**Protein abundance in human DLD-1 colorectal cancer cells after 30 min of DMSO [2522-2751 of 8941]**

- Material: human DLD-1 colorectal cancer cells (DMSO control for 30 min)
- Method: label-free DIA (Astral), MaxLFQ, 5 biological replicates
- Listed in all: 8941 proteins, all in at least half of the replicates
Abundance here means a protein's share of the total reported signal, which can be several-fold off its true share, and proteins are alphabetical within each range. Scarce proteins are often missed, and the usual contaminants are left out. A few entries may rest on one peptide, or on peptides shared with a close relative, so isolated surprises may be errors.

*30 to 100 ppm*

- AAAS
- ACBD3
- AIFM2
- AJUBA
- AK6
- AKR1C3
- ALDH16A1
- ALDH4A1
- ALG2
- AP1S1
- AP2A2
- ARHGAP17
- ASF1A
- ATG3
- ATG5
- ATG7
- ATP6AP2
- ATXN2
- AUP1
- BAIAP2L1
- BRCC3
- C19orf53
- CAV1
- CCDC51
- CD44
- CDC26
- CEP250
- CETN3
- CHMP1A
- CLIC6
- CLPTM1
- CNOT3
- COPS7A
- CPSF2
- CTSZ
- CWC15
- DDI2
- DEGS1
- DENND4C
- DERA
- DNAJC13
- DTD1
- EIF4E2
- EIF4G3
- ELOA
- ELP2
- EMC8
- ENDOD1
- FADD
- FBXO22
- FDX1
- FIP1L1
- FKBP5
- FTL
- GALNT2
- GALNT7
- GAPVD1
- GATAD2A
- GCC2
- GGA3
- GMPPA
- GNAQ
- GOLGB1
- GOLIM4
- GOLPH3
- GOLPH3L
- GTF2B
- GTF2E2
- HACL1
- HAGH
- HIGD2A
- HOOK1
- IKBIP
- IMPA1
- IMPDH1
- ITGAV
- KGD4
- KIF2C
- L1RE1
- LAMP2
- LNPEP
- MAGED2
- MAP1S
- MAP7
- MAPK3
- MAZ
- MCMBP
- MINPP1
- MLYCD
- MMGT1
- MPC2
- MRPL19
- MRPL2
- MRPL27
- MRPL30
- MRPL37
- MRPL50
- MRPL54
- MRPS28
- MSTO1
- MT-CYB
- MTA2
- MTIF2
- MVD
- MVK
- MYO18A
- NAA20
- NAA25
- NCDN
- NCK1
- NDC80
- NDUFC2
- NEK9
- NELFCD
- NGDN
- NIPSNAP3A
- NLRP2
- NOB1
- NOL10
- NT5DC1
- NUDT1
- NUDT2
- NUP160
- OGA
- OLR1
- OTUD6B
- OVCA2
- PAM16
- PATJ
- PAWR
- PBRM1
- PBXIP1
- PDRG1
- PERP
- PHF8
- PLD3
- PLRG1
- POLDIP3
- POLR1E
- POLR2A
- POLR2D
- POLR2L
- POLR3A
- PPCS
- PREB
- PRKAA1
- PRKACB
- PSMG2
- PUM1
- PUM2
- PUS7
- QSOX2
- QTRT1
- RALB
- RAP1A
- RBM22
- RBM27
- RBM47
- RELA
- RHOT1
- RHPN2
- RTCA
- RTKN
- SCCPDH
- SCFD1
- SCLY
- SCYL1
- SDSL
- SEC16A
- SENP3
- SH2B1
- SKIC8
- SLC12A6
- SLC31A1
- SLC38A1
- SLC39A14
- SLC39A7
- SMARCD2
- SMNDC1
- SNX9
- SPAG7
- SRC
- SSU72
- STAMBP
- STIM1
- STK26
- SULT2B1
- SUPT4H1
- SUPV3L1
- SVIL
- TACC2
- TEX264
- TIA1
- TM9SF2
- TMEM167A
- TNFRSF10A
- TOM1L1
- TP53BP1
- TPRKB
- TRIP11
- TRNT1
- TRUB1
- TSR2
- UAP1L1
- UBAC2
- UBAP2
- UBE2L6
- UBE2T
- UBE2Z
- UBE3A
- UBFD1
- UBL4A
- UBXN7
- UHRF1
- UPP1
- URM1
- USP22
- VAC14
- VPS33B
- WASHC2C
- WASHC5
- WDFY1
- WDR36
- WDR46
- WDR74
- XAB2
- YTHDC1
- YY1
- ZC3H14
- ZNG1B